## CUGBP Elav-like family member 3 (Celf3) in Rattus norvegicus

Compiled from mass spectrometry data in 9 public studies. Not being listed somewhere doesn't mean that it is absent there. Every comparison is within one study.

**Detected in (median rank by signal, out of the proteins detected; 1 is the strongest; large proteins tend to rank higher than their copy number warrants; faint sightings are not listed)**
• PC12 cells [rank 740 of 3700 (2 studies, 520 to 970)]
• cultured neuronal cells [rank 980 of 6300 (1 study)]
• INS-1 cells [rank 1600 of 5000 (1 study)]
• INS-1E cells [rank 3600 of 10000 (1 study)]
• neurointermediate lobe of pituitary [rank 3400 of 7400 (2 studies, 3200 to 3700)]
• hippocampus [rank 5200 of 8500 (2 studies, 4800 to 5500)]

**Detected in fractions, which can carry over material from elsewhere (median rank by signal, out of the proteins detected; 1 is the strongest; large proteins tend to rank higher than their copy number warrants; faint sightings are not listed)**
• INS-1E cells, nucleus [rank 2800 of 9300 (1 study)]